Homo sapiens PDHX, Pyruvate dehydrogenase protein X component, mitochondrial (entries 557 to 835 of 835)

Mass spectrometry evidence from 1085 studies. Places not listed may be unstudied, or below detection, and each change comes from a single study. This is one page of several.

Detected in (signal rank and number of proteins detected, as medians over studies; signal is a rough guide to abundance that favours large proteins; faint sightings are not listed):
  HPAC cells: rank 3000 of 6100 (1 study)
  ECRF24 cells: rank 2200 of 3300 (1 study)
  pluripotent stem cell-derived neurons: rank 2400 of 4100 (1 study)
  N/TERT keratinocytes: rank 2600 of 4700 (1 study)
  1321N1 cells: rank 4000 of 11000 (1 study)
  HFF-1 cells: rank 3300 of 7200 (2 studies, 3100 to 3500)
  blood outgrowth endothelial cells: rank 3500 of 8300 (1 study)
  brain organoids (Homo sapiens with Oropouche virus): rank 2800 of 5200 (1 study)
  skin fibroblasts: rank 2600 of 4400 (5 studies, 2500 to 3400)
  mature monocyte-derived dendritic cells (Homo sapiens with human herpesvirus 1): rank 2400 of 3800 (1 study)
  hepatic stellate cells: rank 3100 of 6400 (1 study)
  ChiPS4 cells: rank 2400 of 3900 (1 study)
  mature monocyte-derived dendritic cells: rank 2400 of 3800 (1 study)
  HPNE cells: rank 2800 of 4900 (1 study)
  cardiac endothelial cells: rank 3600 of 8400 (1 study)
  pancreatic tumor: rank 3600 of 8200 (2 studies, 2800 to 4500)
  skull bone marrow: rank 2600 of 4300 (1 study)
  RCC4 cells: rank 3200 of 6300 (1 study)
  HPAF-II cells: rank 2800 of 4900 (1 study)
  peripheral blood leukocytes: rank 2500 of 4100 (1 study)
  brain endothelial cells: rank 3700 of 8500 (1 study)
  monocyte-derived mature dendritic cells (Homo sapiens with Human alphaherpesvirus 2): rank 2500 of 3900 (1 study)
  NLF cells: rank 2400 of 3600 (1 study)
  fibroblasts (Homo sapiens with Murine respirovirus): rank 3400 of 7300 (1 study)
  A549-ACE2 cells (Homo sapiens with Severe acute respiratory syndrome-related coronavirus): rank 3000 of 5700 (1 study)
  UM-UC-3 cells: rank 2900 of 5200 (1 study)
  SK-MEL-239 cells: rank 2800 of 4700 (1 study)
  aortic endothelial cells: rank 3800 of 8600 (1 study)
  BT-549 cells: rank 3400 of 7000 (3 studies, 2800 to 3500)
  KGN cells: rank 2500 of 3800 (2 studies, 2200 to 2800)
  umbilical vein endothelial cells: rank 3200 of 6200 (2 studies, 3000 to 3400)
  IGROV1 cells: rank 3000 of 5200 (1 study)
  NIH:OVCAR-3 cells: rank 2900 of 4900 (1 study)
  pelvis bone marrow: rank 3000 of 5500 (1 study)
  JHOC-5 cells: rank 3400 of 6900 (2 studies, 3100 to 3800)
  kidney organoids: rank 2700 of 4200 (1 study)
  BT40 cells: rank 2800 of 4600 (1 study)
  IMR-90 cells: rank 3600 of 7500 (1 study)
  HBEC3-KT cells: rank 2900 of 4600 (1 study)
  diffuse intrinsic pontine glioma cells: rank 2600 of 3800 (1 study)
  nasal epithelium ALI culture (Homo sapiens with Severe acute respiratory syndrome coronavirus 2): rank 2800 of 4300 (1 study)
  LPS141 cells: rank 3500 of 6600 (1 study)
  GSC456 glioblastoma stem cells: rank 3600 of 7000 (1 study)
  liver endothelial cells: rank 3900 of 8400 (1 study)
  SK-N-SH cells (Homo sapiens with Severe acute respiratory syndrome coronavirus 2): rank 2900 of 4600 (1 study)
  Ewing sarcoma xenograft tumors (Homo sapiens with Mus musculus): rank 3200 of 5600 (1 study)
  dermal lymphatic endothelial cells: rank 2900 of 4600 (1 study)
  rectal cancer: rank 2700 of 4000 (1 study)
  pelvis: rank 3200 of 5400 (1 study)
  OVSAHO cells: rank 3100 of 5000 (1 study)
  tonsil: rank 3100 of 5000 (1 study)
  dermal fibroblasts: rank 3300 of 5700 (6 studies, 2300 to 3800)
  nasal epithelium ALI culture: rank 2900 of 4300 (1 study)
  liver sinusoidal endothelial cells: rank 3600 of 6800 (1 study)
  brain microvascular endothelial cells: rank 3200 of 5100 (4 studies, 2800 to 4600)
  hESC-derived organoids: rank 3700 of 7200 (1 study)
  neutrophils: rank 3200 of 5000 (1 study)
  BJ-5ta cells: rank 3600 of 6400 (1 study)
  lentoid bodies: rank 4200 of 8700 (1 study)
  DKFZ-BT40 cells: rank 3400 of 5600 (1 study)
  iPSC-derived cardiomyocyte differentiation culture: rank 3000 of 4400 (1 study)
  AC16 cells: rank 3700 of 6500 (2 studies, 3100 to 4200)
  OE33 cells: rank 3100 of 4600 (2 studies, 2400 to 3800)
  mammary xenograft tumor (Homo sapiens with Mus musculus): rank 4200 of 8100 (1 study)
  skin organoid epidermis: rank 3900 of 7100 (1 study)
  foreskin fibroblasts: rank 4000 of 7200 (1 study)
  ES-2 cells: rank 3300 of 4800 (1 study)
  A549 cells (Homo sapiens with Influenza B virus): rank 3500 of 5300 (1 study)
  aortic smooth muscle cells: rank 3500 of 5300 (1 study)
  vertebra bone marrow: rank 3600 of 5400 (1 study)
  MOLT-4 cells: rank 3600 of 5600 (2 studies, 3500 to 3800)
  LM2 cells: rank 4300 of 7400 (1 study)
  LX-2 cells: rank 4400 of 7300 (2 studies)
  organotypic epidermis: rank 4300 of 6700 (1 study)
  TIG-3 cells: rank 4500 of 6700 (1 study)

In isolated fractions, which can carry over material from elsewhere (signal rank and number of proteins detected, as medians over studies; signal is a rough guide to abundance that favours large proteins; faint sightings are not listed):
  melanoma cells, 40S ribosomal subunits: rank 67 of 460 (1 study)
  angular gyrus, sarkosyl-insoluble fraction: rank 280 of 7500 (1 study)
  DOK cells, migrasomes: rank 190 of 2300 (1 study)
  HEK293T cells, mitoribosomes: rank 110 of 580 (1 study)
  liver, mitochondria: rank 120 of 480 (1 study)
  HCT116 cells, mitochondria: rank 180 of 1000 (1 study)
  skeletal muscle, mitochondria-enriched fraction: rank 190 of 1100 (1 study)
  substantia nigra, synaptosomes: rank 190 of 1100 (1 study)
  K562 cells, mitochondria soluble fraction: rank 280 of 2200 (1 study)
  K562 cells, mitochondria: rank 340 of 3100 (1 study)
  HEK293 cells, mitochondria: rank 390 of 3100 (6 studies, 140 to 1400)
  cerebral cortex, synaptoneurosomes: rank 560 of 5400 (1 study)
  SH-SY5Y cells, mitochondria: rank 450 of 3000 (1 study)
  brain, sarkosyl-insoluble fraction: rank 420 of 2500 (1 study)
  MDA-MB-231 cells, membranes: rank 560 of 4300 (1 study)
  BLaER1 cells, chromatin: rank 590 of 4800 (1 study)
  U2OS cells, mitochondria: rank 440 of 2100 (1 study)
  HEK293T cells, mitochondria: rank 510 of 2800 (3 studies, 460 to 820)
  adipocytes, mitochondria: rank 430 of 2000 (1 study)
  hippocampus, RIPA buffer extract: rank 670 of 4200 (1 study)
  induced pluripotent stem cells, mitochondria-enriched membranes: rank 630 of 3300 (1 study)
  HEK293 cells, nucleoplasm: rank 680 of 3400 (1 study)
  angular gyrus, Sarkosyl-soluble fraction: rank 760 of 4000 (1 study)
  Caco-2 cells, membranes: rank 610 of 2600 (1 study)
  fibroblasts, mitochondria: rank 640 of 2300 (1 study)
  glioblastoma cells, mitochondria-associated membranes: rank 1200 of 7500 (1 study)
  PC-3 cells, membranes: rank 910 of 4600 (1 study)
  brain white matter, myelin: rank 940 of 4600 (1 study)
  HAP1 cells, mitochondria: rank 770 of 2700 (1 study)
  hippocampus, lysis buffer extract: rank 1000 of 4300 (1 study)
  U2OS cells, mitochondria-enriched membranes: rank 1100 of 3900 (1 study)
  spinal cord, synaptoneurosomes: rank 1500 of 5500 (1 study)
  metastatic melanoma tissue, extracellular vesicles: rank 1800 of 6000 (1 study)

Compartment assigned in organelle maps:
  mitochondrion: U2OS cells, Flp-In 293 cells, MRC-5 cells, fibroblasts, HFFF2 cells, liver, HEK293 cells, SGBS adipocytes, THP-1 cells, iNeurons, iPSC-CMs, CFBE41o- cells, A549 cells

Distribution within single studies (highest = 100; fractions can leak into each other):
  SK-BR-3 cells 100, HCC1187 cells 66, HCC1954 cells 63, HCC1569 cells 61, down to HCC70 cells 47
  SUM149PT cells 100, T47D cells 90, BT-20 cells 73, CAL-51 cells 71, down to HCC38 cells 50
  HCC2157 cells 100, MDA-MB-468 cells 87, SUM185PE cells 73, MDA-MB-453 cells 68, down to BT-549 cells 50
  induced pluripotent stem cells 100, embryoid bodies 74, foreskin fibroblasts 51
  HT-29 cells 100, induced pluripotent stem cells 82, RKO cells 49
  HL-60 cells 100, ME-1 cells 89, MM6 cells 61, HEL92.1.7 cells 60, down to U-937 cells 24
  SK-MEL-3 cells 100, SK-MEL-1 cells 86, A375 cells 54, SH-4 cells 51, down to RPMI-7951 cells 41
  SU.86.86 cells 100, TT cells 61, KYSE-270 cells 48, COR-L24 cells 28
  adipocytes 100, white adipose tissue 61, stromal vascular fraction 29
  HepG2 cells 100, Hep3B cells 87, SNU-182 cells 85, Huh7 cells 78, down to PH5CH hepatocytes 37
  BLM cells 100, K562 cells 80, NCI-H1975 cells 66, SK-MEL-147 cells 53, down to A431 cells 31
  PANC-1 cells 100, MIA PaCa-2 cells 88, SW1990 cells 60, AsPC-1 cells 55, down to HPAC cells 26
  LNCaP cells 100, HepG2 cells 51, Jurkat cells 20, MCF7 cells 19, down to A549 cells 9
  HepG2 cells 100, Hep3B cells 87, SNU-182 cells 85, Huh7 cells 78, down to PH5CH cells 36
  GIN28 cells 100, astrocytes 85, GIN31 cells 67, GIN8 cells 46
  fractions of MDA-MB-231 cells: motile vesicles 100, blebbisomes 51, large extracellular vesicles 16, small extracellular vesicles 3

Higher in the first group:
  adrenocortical tumour vs normal adrenal tissue, in adrenal gland tissue from children: 1.5x (n=32)
  SARS-CoV-2 infection vs mock, in primary human brain astrocytes cultured from healthy cortical tissue: 1.4x (n=3)
  HIV-1 and SARS-CoV-2 co-infection vs mock, in primary human brain astrocytes cultured from healthy cortical tissue: 1.4x (n=3)
  adipogenic differentiation (14 days) vs undifferentiated, in human bone marrow-derived mesenchymal stromal cells expanded in culture: 1.9x (n=5)
  cortical organoids (IDMA medium) vs undifferentiated iPSCs, in 10-week cortical organoids differentiated from human induced pluripotent stem cells vs human induced pluripotent stem cells (UCLiOO017-A-1 line): 2x (n=3)
  cortical organoids (BrainPhys medium) vs undifferentiated iPSCs, in 10-week cortical organoids differentiated from human induced pluripotent stem cells vs human induced pluripotent stem cells (UCLiOO017-A-1 line): 4.2x (n=3)
  conversion into adipocyte-like cells vs non-converted fibroblasts, in normal human dermal fibroblasts cultured in vitro: 3.1x (n=6)
  30 days of differentiation vs undifferentiated stem cells, in human neocortex-derived neuroepithelial stem cell cultures: 1.8x (n=3)
  60 days of differentiation vs undifferentiated stem cells, in human neocortex-derived neuroepithelial stem cell cultures: 2.5x (n=3)
  90 days of differentiation vs undifferentiated stem cells, in human neocortex-derived neuroepithelial stem cell cultures: 2.6x (n=3)
  120 days of differentiation vs undifferentiated stem cells, in human neocortex-derived neuroepithelial stem cell cultures: 2.5x (n=2)
  rosiglitazone vs solvent control, in adipocytes differentiated in culture from stromal vascular fraction cells of human subcutaneous adipose tissue: 7.4x (n=7)
  miR-195-5p mimic vs negative control mimic, in human HCT116 colorectal cancer cells: 1.6x (n=3)
  miR-497-5p mimic vs negative control mimic, in human HCT116 colorectal cancer cells: 1.9x (n=3)
  hypoxia (1% O2, 1 week) vs normoxia (21% O2), in human HEK293 wild-type cells: 1.5x (n=3)
  day 11 vs day 7 of culture, in human hematopoietic stem cells cultured ex vivo: 2.7x (n=4)
  day 12 of HC3X differentiation vs day 0 undifferentiated, in human induced pluripotent stem cells undergoing hepatogenic differentiation: 1.5x (n=4)
  day 20 of HC3X differentiation vs day 0 undifferentiated, in human induced pluripotent stem cells undergoing hepatogenic differentiation: 2.1x (n=4)
  HCMV infection (72 h) vs mock, in wild-type cells, in human HFF-1 foreskin fibroblasts: 1.6x (n=4)
  HCMV infection (72 h) vs mock, in ZAP knockout cells, in human HFF-1 foreskin fibroblasts: 1.5x (n=4)
  MERS-CoV infection (24 h) vs mock, in human Huh7 hepatoma cells: 1.5x (n=3)
  day 7 vs day 0 of differentiation, in human imBMEP-A immortalized bone marrow erythroid progenitor cells: 2.4x (n=8)
  induced hepatocytes vs iPSCs, both control, in induced hepatocytes differentiated from human iPSCs in culture vs human induced pluripotent stem cells: 2.1x (n=5)
  day 40 neurons vs undifferentiated iPSCs, in human iPSC-derived NGN2-induced glial-free excitatory neurons (igNeurons) differentiated from iPSCs: 2.9x (n=3)
  day 7 of neuronal induction vs undifferentiated iPSCs, in human iPSC-derived cells carrying doxycycline-inducible NGN2, cultured feeder-free: 2.1x (n=3)
  day 14 of neuronal induction vs undifferentiated iPSCs, in human iPSC-derived cells carrying doxycycline-inducible NGN2, cultured feeder-free: 2.3x (n=3)
  iPSC 201B7 vs parental dermal fibroblasts, in human induced pluripotent stem cells 201B7 vs human dermal fibroblasts HDF1388 in culture: 1.6x (n=3)
  day 60 vs day 5 of maturation, wild type, in human iPSC-derived cardiomyocytes: 5.6x (n=3)
  day 28 of neuronal differentiation vs undifferentiated iPSCs, in human KOLF2.1J iPSCs differentiated into neurons in culture: 1.6x (n=5)
  day 5 vs day 3 of doxycycline-induced NGN3 differentiation, in human NGN3-inducible iPSC-derived neurons (NGN3m line) differentiated in culture: 1.5x (n=3)
  day 11 of differentiation vs day 0 iPSCs, in human Ff-I01 iPSCs differentiated into hepatocyte-like cells in 2D culture: 1.4x (n=3)
  day 13 of differentiation vs day 0 iPSCs, in human Ff-I01 iPSCs differentiated into hepatocyte-like cells in 2D culture: 2.1x (n=3)
  day 17 of differentiation vs day 0 iPSCs, in human Ff-I01 iPSCs differentiated into hepatocyte-like cells in 2D culture: 4.8x (n=2)
  day 21 of differentiation vs day 0 iPSCs, in human Ff-I01 iPSCs differentiated into hepatocyte-like cells in 2D culture: 3.1x (n=3)
  PMA vs untreated, in SNORD127-inactivated cells, in human K562 cells with SNORD127 gene inactivated: 1.8x (n=3)
  PMA vs untreated, in SNORD91A-inactivated cells, in human K562 cells with SNORD91A gene inactivated: 1.5x (n=4)
  imatinib-resistant ImR vs parental K562, both drug-free, in human K562 chronic myeloid leukemia cells and their imatinib-resistant derivative ImR: 1.6x (n=4)
  PUM2 siRNA vs non-targeting siRNA, in human KGN granulosa tumor cells: 1.7x (n=3)
  chromophobe renal cell carcinoma tumour vs adjacent healthy kidney tissue, in adjacent non-tumour kidney tissue from patients with chromophobe renal cell carcinoma: 2.1x (n=10)
  differentiation day 3 (72 h) vs proliferating myoblasts (day -1), in immortalized human KM155C25 skeletal muscle satellite cells: 1.4x (n=3)
  differentiation day 4 (96 h) vs proliferating myoblasts (day -1), in immortalized human KM155C25 skeletal muscle satellite cells: 1.5x (n=3)
  LNCaP prostate cancer cells vs benign RWPE-1 cells, both in MEM, in human LNCaP prostate cancer cells vs human RWPE-1 benign prostate epithelial cells: 1.6x (n=3)
  M1 macrophages vs monocytes, in monocyte-derived myeloid cells from healthy human blood donors vs monocytes from healthy human blood donors: 2x (n=3)
  M2 macrophages vs monocytes, in monocyte-derived myeloid cells from healthy human blood donors vs monocytes from healthy human blood donors: 1.8x (n=3)
  E14 (1 µM, 18 h) vs DMSO, in human MM.1S multiple myeloma cells: 2.3x (n=4)
  100 nM crenolanib vs DMSO control, in human MOLM-14 acute myeloid leukemia cells: 1.4x (n=3)
  ONECUT2 induction with doxycycline vs uninduced, in human NCI-H510 small cell lung cancer cells with doxycycline-inducible ONECUT2: 1.6x (n=4)
  radioresistant OE33R vs parental radiosensitive OE33P, in human OE33 oesophageal adenocarcinoma cells: 1.7x (n=4)
  RMC-7977 (168 h) vs DMSO, in human PANC-1 pancreatic cancer cells: 1.5x (n=3)
  day 59 duct-like organoids vs day 13 pancreatic progenitors, in pancreatic cells differentiated in vitro from human embryonic stem cell line HUES8: 2x (n=3)
  day 18 vs day 0 of neuronal induction, 2D culture, in human ReNcell neural stem cells differentiated into neurons: 1.4x (n=2)
  day 8 vs day 0 of neuronal induction, 3D culture, in human ReNcell neural stem cells differentiated into neurons: 1.4x (n=2)
  day 18 vs day 0 of neuronal induction, 3D culture, in human ReNcell neural stem cells differentiated into neurons: 1.7x (n=2)
  retinoic acid in 10% FBS for 6 days vs undifferentiated, in human SH-SY5Y neuroblastoma cells: 1.9x (n=3)
  retinoic acid then retinoic acid plus TPA in 10% FBS for 6 days vs undifferentiated, in human SH-SY5Y neuroblastoma cells: 1.8x (n=3)
  retinoic acid then retinoic acid plus TPA in 3% FBS for 6 days vs undifferentiated, in human SH-SY5Y neuroblastoma cells: 1.8x (n=3)
  differentiation for 10 days vs undifferentiated, wild type, in human SH-SY5Y neuroblastoma cells: 2.1x (n=3)
  FB23-2 (8 µM, 24 h) vs DMSO, in patient-derived SU-DIPGXIII diffuse midline glioma cells: 1.9x (n=3)
  miR-497-5p mimic vs negative control mimic, in human SW480 colorectal cancer cells: 1.9x (n=3)
  chronic vs acute stimulation at day 8, in in vitro stimulated primary human T cells: 2.4x (n=3)
  day 60 vs day 40, in intact dorsal forebrain-enriched telencephalic organoids grown from human H9 embryonic stem cells: 1.4x (n=3)
  MVA infection (12 h) vs mock-infected (12 h), in PMA-differentiated human THP-1 macrophages: 1.4x (n=2)
  MVA infection with cytosine arabinoside (12 h) vs mock-infected (12 h), in PMA-differentiated human THP-1 macrophages: 1.4x (n=2)
  PMA-differentiated M0 macrophages vs undifferentiated THP-1 monocytes, in PMA-differentiated human THP-1 macrophages vs human THP-1 cells: 2.2x (n=3)
  CPSF6 knockdown vs non-silencing control, both at 39 °C, in human U-2 OS osteosarcoma cells: 1.6x (n=4)
  TBXT-inhibiting DARPin D4 vs control DARPin E3_5, both with non-targeting sgRNA, in human UM-Chor1 chordoma cells expressing Cas9: 1.7x (n=3)
  TBXT-inhibiting DARPin D4 vs control DARPin E3_5, both with IGFBP3 knockout, in human UM-Chor1 chordoma cells expressing Cas9: 1.6x (n=3)

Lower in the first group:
  Alzheimer's disease vs age-matched controls, in angular gyrus of human brain, sarkosyl-insoluble fraction: 1.6x (n=44)
  EBV infection (2 days) vs uninfected, in primary B cells isolated from human peripheral blood and cultured: 1.4x (n=3)
  EBV infection (4 days) vs uninfected, in primary B cells isolated from human peripheral blood and cultured: 1.4x (n=3)
  triple-negative breast tumor vs matched adjacent non-tumor tissue, in surgically resected breast tissue from patients with triple-negative breast cancer: 1.7x (n=9)
  BT-549 triple-negative breast cancer cells vs non-tumorigenic MCF-10A cells, in human BT-549 breast cancer cells vs human MCF-10A breast epithelial cells: 4.1x (n=9)
  RS-35d (20 µM, 24 h) vs DMSO vehicle, in human BxPC-3 pancreatic ductal adenocarcinoma cells: 2x (n=3)
  hESC-macrophage engraftment vs no macrophages, day 3, in engineered cardiac microtissues from human embryonic stem cell-derived cardiomyocytes and fibroblasts: 1.8x (n=7)
  hESC-macrophage engraftment vs no macrophages, day 14, in engineered cardiac microtissues from human embryonic stem cell-derived cardiomyocytes and fibroblasts: 1.8x (n=9)
  day 25 vs day 0 of differentiation, in human cerebral organoids derived from stem cells: 1.5x (n=4)
  day 43 vs day 0 of differentiation, in human cerebral organoids derived from stem cells: 1.6x (n=4)
  day 70 vs day 0 of differentiation, in human cerebral organoids derived from stem cells: 1.6x (n=4)
  embryoid bodies vs iPSCs, in embryoid bodies differentiated from human hi12 iPSCs vs human hi12 induced pluripotent stem cells: 1.4x (n=3)
  Barrett's esophagus vs normal esophagus, in esophageal biopsies from humans: 4.3x (n=5)
  CSC-enriched spheroids in serum-free 3D culture vs adherent parental cells in serum-containing medium, in human HCT116 colorectal cancer cells: 4.6x (n=3)
  MRPS27 knockout vs wild type, in human HEK293 cells: 1.5x (n=4)
  GTPBP8 knockout vs wild type, in mitochondria isolated from human HEK293 cells: 1.6x (n=3)
  COX6B1 knockout vs wild type, in human HEK293 cells: 1.6x (n=3)
  ATP5F1B knockout vs wild type, in human HEK293 cells: 1.6x (n=3)
  MG132 vs DMSO in complete medium, in human HEK293T cells: 1.5x (n=4)
  MLN4924 vs DMSO in complete medium, in human HEK293T cells: 1.7x (n=4)
  MLN4924 vs DMSO in cysteine-free medium, in human HEK293T cells: 1.6x (n=4)
  HNF4A DNA-binding domain deletion vs wild type, at day 9, in hepatic progenitor cells (day 9 of differentiation) derived from human embryonic stem cells: 1.7x (n=4)
  HNF4A DNA-binding domain deletion vs wild type, at day 16, in immature hepatocytes (day 16 of differentiation) derived from human embryonic stem cells: 1.7x (n=4)
  day 8 vs day 0 of neuronal differentiation, in H9 human embryonic stem cells differentiating into induced neurons by NGN2 induction: 1.4x (n=2)
  day 10 vs day 0 of neuronal differentiation, in H9 human embryonic stem cells differentiating into induced neurons by NGN2 induction: 1.3x (n=2)
  day 12 vs day 0 of neuronal differentiation, in H9 human embryonic stem cells differentiating into induced neurons by NGN2 induction: 1.4x (n=2)
  passage 0 vs day 17 of differentiation, in human induced pluripotent stem cells differentiated into keratinocytes in culture: 1.6x (n=5)
  MYLIP knockdown vs non-targeting control, in lysosomes isolated by Lyso-IP from human K562 CRISPRi cells (total lysosomal extract): 1.5x (n=3)
  day 34 vs day 22 of differentiation, in kidney organoids differentiated from human induced pluripotent stem cells: 1.8x (n=3)
  alcohol-related cirrhosis vs healthy liver, in RIPA-soluble protein fraction of human liver tissue: 1.6x (n=11)
  TR-57 (150 nM, 48 h) vs DMSO vehicle, in human MDA-MB-231 triple-negative breast cancer cells: 3.4x (n=11)
  MDA-MB-231 triple-negative breast cancer cells vs non-tumorigenic MCF-10A cells, in human MDA-MB-231 breast cancer cells vs human MCF-10A breast epithelial cells: 2.7x (n=9)
  TA shRNA knockdown vs wild type (10 days), in human MKL-1 Merkel cell carcinoma cells: 1.9x (n=3)
  acinar cell carcinoma vs normal, in formalin-fixed paraffin-embedded pancreas tissue from people: 1.5x (n=9)
  pancreatoblastoma vs normal, in formalin-fixed paraffin-embedded pancreas tissue from people: 2x (n=9)
  PC3 prostate cancer cells vs benign RWPE-1 cells, both in MEM, in human PC3 prostate cancer cells vs human RWPE-1 benign prostate epithelial cells: 1.8x (n=3)
  48 h after enzymatic dissociation vs undissociated monolayer, in human induced pluripotent stem cell-derived retinal pigment epithelium monolayers: 1.4x (n=3)
  palbociclib alone (enlarged) vs palbociclib plus Torin1 for 6 days, in human RPE1 cells arrested in G1 with palbociclib: 1.4x (n=3)
  MZ1-resistant vs parental, in human SUM159 breast cancer cells: 1.5x (n=4)
  reconditioning with whole blood vs decellularized, in tissue-engineered human veins: 1.7x (n=15)

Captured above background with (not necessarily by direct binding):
  anti-SND1 pull-down vs IgG, uninfected cells, in co-immunoprecipitations from human A549-ACE2 cells: 6.6x (n=2)
  anti-SND1 pull-down vs IgG, SARS-CoV-2 infected cells, in co-immunoprecipitations from human A549-ACE2 cells: 6.2x (n=2)
  IQGAP3 promoter region 1 DNA pull-down vs control pull-down, in biotinylated DNA pull-downs from nuclear extracts of human glioblastoma stem cells: quantified only in promoter region 1 (n=2)
  IQGAP3 promoter region 2 DNA pull-down vs control pull-down, in biotinylated DNA pull-downs from nuclear extracts of human glioblastoma stem cells: quantified only in promoter region 2 (n=2)
  BioID2-CLUH vs GFP-BioID2, in streptavidin pull-downs of biotinylated proteins from human HCT116 cells: quantified only in BioID2-CLUH (n=3)
  anti-HUWE1 pull-down vs IgG control, in parental cells, in immunoprecipitates from human HCT116 cells: 4.1x (n=3)
  anti-HUWE1 pull-down vs IgG control, in HUWE1-WT cells, in immunoprecipitates from human HCT116 cells: 4.6x (n=3)
  HUWE1 pull-down vs IgG control, parental cells, in immunoprecipitates from parental human HCT116 cells: quantified only in Parental HUWE1 IP (n=3)
  HUWE1 pull-down vs IgG control, HUWE1-WT cells, in immunoprecipitates from human HCT116 cells with the wild-type HUWE1 cysteine re-introduced at the endogenous locus: quantified only in WT HUWE1 IP (n=3)
  GTPBP8-BirA* vs mitochondrial targeting sequence-BirA* control, in streptavidin pull-downs of biotinylated proteins from mitochondria of human HEK293 Flp-In T-REx cells expressing BirA* fusions: 5x (n=3)
  GTPBP8 S124A-BirA* vs mitochondrial targeting sequence-BirA* control, in streptavidin pull-downs of biotinylated proteins from mitochondria of human HEK293 Flp-In T-REx cells expressing BirA* fusions: 5.2x (n=3)
  anti-SSBP1 antibody vs control IgG, in antibody-guided proximity-labeling pull-downs from human HEK293T cells: 26x (n=3)
  anti-TOMM20 antibody vs control IgG, in antibody-guided proximity-labeling pull-downs from human HEK293T cells: 8.9x (n=3)
  Af1521 beads vs empty beads, with wild-type PARP14 expressed, in Af1521 macrodomain pull-downs from human HEK293T cells expressing YFP-PARP14 vs empty control-bead pull-downs from human HEK293T cells expressing YFP-PARP14: quantified only in WT Af1521 (n=5, technical repeats)
  CDK5RAP2 pull-down vs no-antibody control, DMSO-treated, in centrosome-bait immunoprecipitates from iPSC-derived human neural stem cells (day 15): quantified only in CDK5RAP2 DMSO (n=4)
  anti-USP15 IP vs IgG IP, both after mitomycin C, in immunoprecipitates from human Kasumi-1 acute myeloid leukemia cells: 47x (n=4)
  G3BP1-APEX vs NES-APEX pull-down, both with DMSO and arsenate stress, in streptavidin pull-downs of APEX-biotinylated proteins from tetracycline-induced human U2OS cells under sodium arsenate stress: 2.8x (n=3)

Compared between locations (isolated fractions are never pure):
  primary adipocytes vs stromal vascular fraction, in Homo sapiens: 3.4x higher (n=7)
  density fraction 7 (mitochondria-enriched EVs) vs fraction 4 (endo-lysosomal-enriched EVs), in extracellular vesicles isolated by density gradient from postmortem brain tissue of individuals with Alzheimer's disease: 5.6x higher (n=8)
  density fraction 8 vs fraction 1, in extracellular vesicles isolated by density gradient from postmortem brain tissue of individuals with Alzheimer's disease: 17x higher (n=5)
  membrane/organelle fraction vs cytosol, resting cells, in Homo sapiens CD4+ T cells: 4.1x higher (n=3)
  isolated cerebral vessels vs bulk cortical tissue, in cortical brain tissue of healthy adult humans: 2.5x lower (n=4)
  FOXJ1-positive vs FOXJ1-negative epithelium, in laser-microdissected epithelial cells from human fallopian tube lesions and high-grade serous carcinoma: 1.5x higher (n=25)
  fibroblasts vs iPSCs, in Homo sapiens: 1.9x lower (n=3)
  foreskin fibroblasts vs H9 embryonic stem cells, in Homo sapiens: 1.4x lower (n=3)
  microsomes vs cell lysate, in human HEK293T cells expressing cleavable epitope-tagged SEC61b: 1.7x lower (n=3)
  hepatic stellate cells vs hepatocytes, in Homo sapiens: 4.5x lower (n=3)
  HepG2 cells vs PH5CH hepatocytes, in Homo sapiens: 2.7x higher (n=3)
  neurites vs somata, wild-type ZNF804A, in Homo sapiens iPSC-derived cortical neurons: 1.8x lower (n=5)
  KURAMOCHI vs CAOV3 cells, in Homo sapiens: 2.2x higher (n=6)
  liver sinusoidal endothelial cells vs hepatocytes, in Homo sapiens: 4.8x lower (n=3)
  MoVes vs small EVs, in extracellular vesicles from human MDA-MB-231 breast cancer cells: 35x higher (n=3)
  nucleus vs whole cell input, in human neural stem cells: 2x lower (n=4)
  nucleus vs cytosol, in human neural stem cells: 1.9x lower (n=4)
  hSYN1::dTomato+ neurons vs SOX2::EGFP+ progenitors at day 40, in Homo sapiens: 1.3x higher (n=3)
  hSYN1::dTomato+ neurons vs SOX2::EGFP+ progenitors at day 90, in Homo sapiens: 1.3x higher (n=3)
  hSYN1::dTomato+ neurons vs SOX2::EGFP+ progenitors at day 120, in Homo sapiens: 1.3x higher (n=3)
  RKO cells vs iPSCs, in Homo sapiens: 1.6x lower (n=3)
  whole adipose tissue vs stromal vascular fraction, in Homo sapiens: 2.2x higher (n=7)
  white matter vs cortex in control brain, in laser-microdissected formalin-fixed post-mortem human brain tissue: 2x lower (n=3)

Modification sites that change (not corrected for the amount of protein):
  K120 acetylation (O00330): KANSL2 knockout vs wild type, in human JJN3 multiple myeloma cells: 1.6x lower (n=4)
  K172 acetylation (O00330): KANSL2 knockout vs wild type, in human JJN3 multiple myeloma cells: 1.8x lower (n=4)
  K194 acetylation (O00330): KANSL2 knockout vs wild type, in human JJN3 multiple myeloma cells: 1.7x lower (n=4)
  K218 acetylation (O00330): KANSL2 knockout vs wild type, in human JJN3 multiple myeloma cells: 1.5x lower (n=4)
  K223 acetylation (O00330): KANSL2 knockout vs wild type, in human JJN3 multiple myeloma cells: 1.5x lower (n=4)
  S154 phosphorylation (O00330): 10% serum (10 min) vs untreated, in human HepG2 cells: 8.1x higher (n=4)
  T240 phosphorylation (O00330): 10% serum (10 min) vs untreated, in human HepG2 cells: 18x lower (n=4)